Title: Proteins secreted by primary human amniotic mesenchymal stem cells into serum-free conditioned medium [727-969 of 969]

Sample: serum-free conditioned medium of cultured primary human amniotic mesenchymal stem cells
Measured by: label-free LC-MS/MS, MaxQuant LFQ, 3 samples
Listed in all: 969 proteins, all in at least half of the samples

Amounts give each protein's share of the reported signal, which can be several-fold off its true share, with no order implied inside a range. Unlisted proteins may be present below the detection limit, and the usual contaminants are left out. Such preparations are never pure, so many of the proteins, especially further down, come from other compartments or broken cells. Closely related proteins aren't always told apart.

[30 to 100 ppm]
gene	name	annotated_in
ADAM10	Disintegrin and metalloproteinase domain-containing protein 10	cell membrane and Golgi
AK2	Adenylate kinase 2, mitochondrial	mitochondrion
ANXA4	Annexin A4	zymogen granule membrane
ARF4	ADP-ribosylation factor 4	Golgi and membrane
ARHGDIB	Rho GDP-dissociation inhibitor 2	cytoplasm and cytosol
ASAH1	Acid ceramidase	lysosome and secreted
ATP6V1H	V-type proton ATPase subunit H	cytoplasmic vesicle and clathrin-coated vesicle membrane
CAB39	Calcium-binding protein 39	cytoplasm
CADM1	Cell adhesion molecule 1	cell membrane and synapse
CAPN1	Calpain-1 catalytic subunit	cytoplasm and cell membrane
CAPRIN1	Caprin-1	cytoplasm and cytoplasmic ribonucleoprotein granule
CDH13	Cadherin-13	cell membrane and cytoplasm
CHID1	Chitinase domain-containing protein 1	secreted and lysosome
COPS2	COP9 signalosome complex subunit 2	cytoplasm and nucleus
CTTN	Src substrate cortactin	cytoplasm and cytoskeleton
DARS1	Aspartate--tRNA ligase, cytoplasmic	cytoplasm and cytosol
DNAJC3	DnaJ homolog subfamily C member 3	endoplasmic reticulum
EIF2S3/EIF2S3B	Eukaryotic translation initiation factor 2 subunit 3	cytoplasm and cytosol
EIF3A	Eukaryotic translation initiation factor 3 subunit A	cytoplasm
FBP1/FBP2	Fructose-1,6-bisphosphatase 1	
FBXO2	F-box only protein 2	cytoplasm and microsome membrane
GART	Trifunctional purine biosynthetic protein adenosine-3	
GASK1B	Golgi-associated kinase 1B	Golgi
GLUL	Glutamine synthetase	cytoplasm and cytosol
GM2A	Ganglioside GM2 activator	lysosome
GPS1	COP9 signalosome complex subunit 1	cytoplasm and nucleus
HDHD2	Haloacid dehalogenase-like hydrolase domain-containing protein 2	
HNRNPUL2	Heterogeneous nuclear ribonucleoprotein U-like protein 2	nucleus
HSPH1	Heat shock protein 105 kDa	cytoplasm
ILF3	Interleukin enhancer-binding factor 3	nucleus and nucleolus
ITGB1	Integrin beta-1	cell membrane and cell projection
KARS1	Lysine--tRNA ligase	cytoplasm and cytosol
KIF5B	Kinesin-1 heavy chain	cytoplasm and cytoskeleton
LSM2	U6 snRNA-associated Sm-like protein LSm2	nucleus
MAGOH/MAGOHB	Protein mago nashi homolog	nucleus and cytoplasm
PAFAH1B2	Platelet-activating factor acetylhydrolase IB subunit alpha2	cytoplasm
PAMR1	Inactive serine protease PAMR1	secreted
PFDN6	Prefoldin subunit 6	
PPCS	Phosphopantothenate--cysteine ligase	
PPM1A	Protein phosphatase 1A	nucleus and cytoplasm
PPP3CB	Serine/threonine-protein phosphatase 2B catalytic subunit beta isoform	cytoplasm
PPP5C	Serine/threonine-protein phosphatase 5	nucleus and cytoplasm
PRPS1/PRPS1L1	Ribose-phosphate pyrophosphokinase 1	
PSMC4	26S proteasome regulatory subunit 6B	cytoplasm and nucleus
PSMD1	26S proteasome non-ATPase regulatory subunit 1	
PSMD12	26S proteasome non-ATPase regulatory subunit 12	
PSMD3	26S proteasome non-ATPase regulatory subunit 3	
PSMD4	26S proteasome non-ATPase regulatory subunit 4	
PSMD5	26S proteasome non-ATPase regulatory subunit 5	
PSMD6	26S proteasome non-ATPase regulatory subunit 6	
PTPN11	Tyrosine-protein phosphatase non-receptor type 11	cytoplasm and nucleus
PUF60	Poly(U)-binding-splicing factor PUF60	nucleus
RAB1B	Ras-related protein Rab-1B	cytoplasm and membrane
RPRD1B	Regulation of nuclear pre-mRNA domain-containing protein 1B	nucleus
RPS2	Small ribosomal subunit protein uS5	cytoplasm and nucleus
SAA2/SAA1	Serum amyloid A-2 protein	secreted
SDC4	Syndecan-4	membrane and secreted
SERPINB5	Serpin B5	secreted and extracellular space
SNX5	Sorting nexin-5	endosome and early endosome
STX7	Syntaxin-7	early endosome membrane
SYN1	Synapsin-1	synapse and Golgi
TGFB1	Transforming growth factor beta-1 proprotein	secreted and extracellular space
TIPRL	TIP41-like protein	cytoplasm
UBA2	SUMO-activating enzyme subunit 2	cytoplasm and nucleus
UGGT1	UDP-glucose:glycoprotein glucosyltransferase 1	endoplasmic reticulum
XPNPEP1	Xaa-Pro aminopeptidase 1	cytoplasm and cytosol
XRCC5	X-ray repair cross-complementing protein 5	nucleus and nucleolus
YARS1	Tyrosine--tRNA ligase, cytoplasmic	cytoplasm and nucleus

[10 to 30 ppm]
gene_name	name	annotated_in
AARS1	Alanine--tRNA ligase, cytoplasmic	cytoplasm and nucleus
ABAT	4-aminobutyrate aminotransferase, mitochondrial	mitochondrion
ACAT1	Acetyl-CoA acetyltransferase, mitochondrial	mitochondrion
ACAT2	Acetyl-CoA acetyltransferase, cytosolic	cytoplasm and cytosol
AHCYL1/AHCYL2	S-adenosylhomocysteine hydrolase-like protein 1	endoplasmic reticulum and cytoplasm
ALAD	Delta-aminolevulinic acid dehydratase	cytoplasm and cytosol
ALDH1A3	Retinaldehyde dehydrogenase 3	cytoplasm
AOX1	Aldehyde oxidase	cytoplasm
API5	Apoptosis inhibitor 5	nucleus and cytoplasm
APLP2	Amyloid beta precursor like protein 2	cell membrane and nucleus
BAG3	BAG family molecular chaperone regulator 3	nucleus and cytoplasm
BANF1	Barrier-to-autointegration factor	nucleus and chromosome
BLMH	Bleomycin hydrolase	cytoplasm and cytoplasmic granule
BTD	Biotinidase	secreted and extracellular space
BUB3	Mitotic checkpoint protein BUB3	nucleus and chromosome
CANX	Calnexin	endoplasmic reticulum and mitochondrion
CAPS	Calcyphosin	cytoplasm
CBR1	Carbonyl reductase [NADPH] 1	cytoplasm
CD81	CD81 antigen	cell membrane and basolateral cell membrane
CFL2	Cofilin-2	nucleus and cytoplasm
COPE	Coatomer subunit epsilon	cytoplasm and Golgi
COPS5	COP9 signalosome complex subunit 5	cytoplasm and cytosol
CRTAP	Cartilage-associated protein	secreted and extracellular space
CSPG4	Chondroitin sulfate proteoglycan 4	cell membrane and apical cell membrane
CTSA	Lysosomal protective protein	lysosome
DBNL	Drebrin-like protein	cytoplasm and cytoskeleton
DCTN1	Dynactin subunit 1	cytoplasm and cytoskeleton
DDX1	ATP-dependent RNA helicase DDX1	nucleus and cytoplasm
DHDH	Trans-1,2-dihydrobenzene-1,2-diol dehydrogenase	
DLG1/DLG2	Disks large homolog 1	cell membrane and basolateral cell membrane
DNM1L	Dynamin-1-like protein	cytoplasm and cytosol
DUSP3	Dual specificity protein phosphatase 3	nucleus and cytoplasm
EDF1	Endothelial differentiation-related factor 1	cytoplasm and nucleus
EEA1	Early endosome antigen 1	cytoplasm and early endosome membrane
EHD1	EH domain-containing protein 1	recycling endosome membrane and early endosome membrane
EHD2	EH domain-containing protein 2	cell membrane and membrane
EIF2S2	Eukaryotic translation initiation factor 2 subunit 2	cytoplasm and cytosol
EIF3F	Eukaryotic translation initiation factor 3 subunit F	cytoplasm
EIF3L	Eukaryotic translation initiation factor 3 subunit L	cytoplasm
ELAVL1	ELAV-like protein 1	cytoplasm and nucleus
EML2	Echinoderm microtubule-associated protein-like 2	cytoplasm and cytoskeleton
ETFB	Electron transfer flavoprotein subunit beta	mitochondrion
EXT1	Exostosin-1	Golgi and endoplasmic reticulum
EXT2	Exostosin-2	Golgi and endoplasmic reticulum
EXTL2	Exostosin-like 2	endoplasmic reticulum and secreted
FAM114A1	Protein NOXP20	cytoplasm
FKBP5	Peptidyl-prolyl cis-trans isomerase FKBP5	cytoplasm and nucleus
FKBP9	Peptidyl-prolyl cis-trans isomerase FKBP9	endoplasmic reticulum
FNTA	Protein farnesyltransferase/geranylgeranyltransferase type-1 subunit alpha	
G3BP1	Ras GTPase-activating protein-binding protein 1	cytoplasm and cytosol
GAA	Lysosomal alpha-glucosidase	lysosome
GALNT5	Polypeptide N-acetylgalactosaminyltransferase 5	Golgi
GFPT1	Glutamine--fructose-6-phosphate aminotransferase [isomerizing] 1	
GNAQ/GNA11	Guanine nucleotide-binding protein G(q) subunit alpha	cell membrane and Golgi
GNG12	Guanine nucleotide-binding protein G(I)/G(S)/G(O) subunit gamma-12	cell membrane
GNPNAT1	Glucosamine 6-phosphate N-acetyltransferase	Golgi and endosome membrane
GRB2	Growth factor receptor-bound protein 2	nucleus and cytoplasm
HGF	Hepatocyte growth factor	
HINT1	Adenosine 5'-monophosphoramidase HINT1	cytoplasm and nucleus
HNRNPF	Heterogeneous nuclear ribonucleoprotein F	nucleus and nucleoplasm
HNRNPM	Heterogeneous nuclear ribonucleoprotein M	nucleus and nucleolus
HSD17B10	3-hydroxyacyl-CoA dehydrogenase type-2	mitochondrion
HUWE1	E3 ubiquitin-protein ligase HUWE1	cytoplasm and nucleus
IDH3A	Isocitrate dehydrogenase [NAD] subunit alpha, mitochondrial	mitochondrion
INA	Alpha-internexin	
IPO7	Importin-7	cytoplasm and nucleus
KHDRBS1	KH domain-containing, RNA-binding, signal transduction-associated protein 1	nucleus and cytoplasm
LAMB2	Laminin subunit beta-2	secreted and extracellular space
LGALS3	Galectin-3	cytoplasm and nucleus
MAMDC2	MAM domain-containing protein 2	secreted and extracellular space
MAPT	Microtubule-associated protein tau	cytoplasm and cytosol
MAT2A	S-adenosylmethionine synthase isoform type-2	
METRNL	Meteorin-like protein	secreted
MYL9	Myosin regulatory light polypeptide 9	cytoplasm and cytoskeleton
NARS1	Asparagine--tRNA ligase, cytoplasmic	cytoplasm
NFASC	Neurofascin	cell membrane and cell junction
NONO	Non-POU domain-containing octamer-binding protein	nucleus and nucleolus
NPLOC4	Nuclear protein localization protein 4 homolog	cytoplasm and cytosol
NSF	Vesicle-fusing ATPase	cytoplasm
NUDT5	ADP-sugar pyrophosphatase	nucleus
OGDH	2-oxoglutarate dehydrogenase complex component E1	mitochondrion and nucleus
OXSR1	Serine/threonine-protein kinase OSR1	cytoplasm
PACSIN2	Protein kinase C and casein kinase substrate in neurons protein 2	cytoplasm and cytoskeleton
PAK2	Serine/threonine-protein kinase PAK 2	cytoplasm and nucleus
PCNA	Proliferating cell nuclear antigen	nucleus
PCSK1	Neuroendocrine convertase 1	cytoplasmic vesicle and secretory vesicle
PDAP1	28 kDa heat- and acid-stable phosphoprotein	
PDHA1	Pyruvate dehydrogenase E1 component subunit alpha, somatic form, mitochondrial	mitochondrion
PDLIM1	PDZ and LIM domain protein 1	cytoplasm and cytoskeleton
PDLIM5	PDZ and LIM domain protein 5	postsynaptic density and presynapse
PITPNB	Phosphatidylinositol transfer protein beta isoform	Golgi and endoplasmic reticulum
PNPO	Pyridoxine-5'-phosphate oxidase	
PPIH	Peptidyl-prolyl cis-trans isomerase H	nucleus and cytoplasm
PPME1	Protein phosphatase methylesterase 1	
PPP1CB	Serine/threonine-protein phosphatase PP1-beta catalytic subunit	cytoplasm and nucleus
PPP1R12A	Protein phosphatase 1 regulatory subunit 12A	cytoplasm and cytoskeleton
PPP2CA/PPP2CB	Serine/threonine-protein phosphatase 2A catalytic subunit alpha isoform	cytoplasm and nucleus
PPP3R1	Calcineurin subunit B type 1	cytoplasm and cytosol
PREP	Prolyl endopeptidase	cytoplasm
PSMC5	26S proteasome regulatory subunit 8	cytoplasm and nucleus
PSMC6	26S proteasome regulatory subunit 10B	cytoplasm and nucleus
PSMD7	26S proteasome non-ATPase regulatory subunit 7	
PSME2	Proteasome activator complex subunit 2	
PURA	Transcriptional activator protein Pur-alpha	nucleus
RANBP3	Ran-binding protein 3	cytoplasm and nucleus
RARS1	Arginine--tRNA ligase, cytoplasmic	cytoplasm and cytosol
RBKS	Ribokinase	cytoplasm and nucleus
RPS15A	Small ribosomal subunit protein uS8	cytoplasm and nucleus
RPS26/RPS26P11	Small ribosomal subunit protein eS26	cytoplasm and cytosol
RPS27L/RPS27	Ribosomal protein eS27-like	
RPS8	Small ribosomal subunit protein eS8	cytoplasm and membrane
RTCB	RNA-splicing ligase RtcB homolog	nucleus and cytoplasm
RUVBL1	RuvB-like 1	nucleus and nucleoplasm
RUVBL2	RuvB-like 2	nucleus and nucleoplasm
SCFD1	Sec1 family domain-containing protein 1	cytoplasm and endoplasmic reticulum
SCGN	Secretagogin	cytoplasm and secreted
SCRN1	Secernin-1	cytoplasm
SEC24D	Protein transport protein Sec24D	cytoplasmic vesicle and copii-coated vesicle membrane
SERPING1	Plasma protease C1 inhibitor	secreted
SF3A1	Splicing factor 3A subunit 1	nucleus
SGTA	Small glutamine-rich tetratricopeptide repeat-containing protein alpha	cytoplasm and nucleus
SMARCC2	SWI/SNF complex subunit SMARCC2	nucleus
SNX2	Sorting nexin-2	early endosome membrane and cell projection
SNX3	Sorting nexin-3	early endosome and cytoplasmic vesicle
SNX6	Sorting nexin-6	early endosome and early endosome membrane
SORBS2	Sorbin and SH3 domain-containing protein 2	cytoplasm and perinuclear region
SPOCK2	Testican-2	secreted and extracellular space
SRI	Sorcin	cytoplasm and sarcoplasmic reticulum membrane
SSBP1	Single-stranded DNA-binding protein, mitochondrial	mitochondrion
STXBP1	Syntaxin-binding protein 1	cytoplasm and cytosol
SUCLG2	Succinate--CoA ligase [GDP-forming] subunit beta, mitochondrial	mitochondrion
TCEA1/TCEA2	Transcription elongation factor A protein 1	nucleus
TNFRSF12A	Tumor necrosis factor receptor superfamily member 12A	membrane
TOM1L2	TOM1-like protein 2	
TST	Thiosulfate sulfurtransferase	mitochondrion
TWF2	Twinfilin-2	cytoplasm and cytoskeleton
UAP1	UDP-N-acetylhexosamine pyrophosphorylase	cytoplasm and cytosol
UGDH	UDP-glucose 6-dehydrogenase	
VAPA/VAPB	Vesicle-associated membrane protein-associated protein A	endoplasmic reticulum and cell membrane
VASP	Vasodilator-stimulated phosphoprotein	cytoplasm and cytoskeleton
VPS26A	Vacuolar protein sorting-associated protein 26A	cytoplasm and endosome membrane
XRCC6	X-ray repair cross-complementing protein 6	nucleus and chromosome

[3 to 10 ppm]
symbol	description	annotated_in
ACTR1A	Alpha-centractin	cytoplasm and cytoskeleton
ANXA3	Annexin A3	
ANXA7	Annexin A7	
AP2S1	AP-2 complex subunit sigma	cell membrane and membrane
ATRN	Attractin	cell membrane and secreted
CAD	Multifunctional protein CAD	cytoplasm and nucleus
CMAS	N-acylneuraminate cytidylyltransferase	nucleus
CSE1L	Exportin-2	cytoplasm and nucleus
CTPS1	CTP synthase 1	cytoplasm and cytosol
DCUN1D1	DCN1-like protein 1	nucleus and cytoplasm
DNAJB4	DnaJ homolog subfamily B member 4	cytoplasm and cell membrane
EEF1E1	Eukaryotic translation elongation factor 1 epsilon-1	cytoplasm and cytosol
EIF3M	Eukaryotic translation initiation factor 3 subunit M	cytoplasm
ERAP1	Endoplasmic reticulum aminopeptidase 1	endoplasmic reticulum
IMPDH2	Inosine-5'-monophosphate dehydrogenase 2	cytoplasm and nucleus
LRRC17	Leucine-rich repeat-containing protein 17	secreted and extracellular space
NHLRC2	NHL repeat-containing protein 2	cytoplasm and cytosol
PDXK	Pyridoxal kinase	cytoplasm and cytosol
PICALM/SNAP91	Phosphatidylinositol-binding clathrin assembly protein	cell membrane and membrane
PSME3	Proteasome activator complex subunit 3	nucleus and cytoplasm
RAB18	Ras-related protein Rab-18	endoplasmic reticulum and Golgi
RPL3	Large ribosomal subunit protein uL3	nucleus and nucleolus
RPL4	Large ribosomal subunit protein uL4	cytoplasm
SCARB2	Lysosome membrane protein 2	lysosome
SEC23B	Protein transport protein Sec23B	cytoplasmic vesicle and copii-coated vesicle membrane
SELENOP	Selenoprotein P	secreted
SF3A3	Splicing factor 3A subunit 3	nucleus
SH3GL1	Endophilin-A2	cytoplasm and early endosome membrane
SPAG9	C-Jun-amino-terminal kinase-interacting protein 4	cytoplasm and perinuclear region
TMOD2	Tropomodulin-2	cytoplasm and cytoskeleton
TUBA4A	Tubulin alpha-4A chain	cytoplasm and cytoskeleton
USP47	Ubiquitin carboxyl-terminal hydrolase 47	cytoplasm

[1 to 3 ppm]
gene_name	protein	annotated_in
ST6GALNAC5	Alpha-N-acetylgalactosaminide alpha-2,6-sialyltransferase 5	Golgi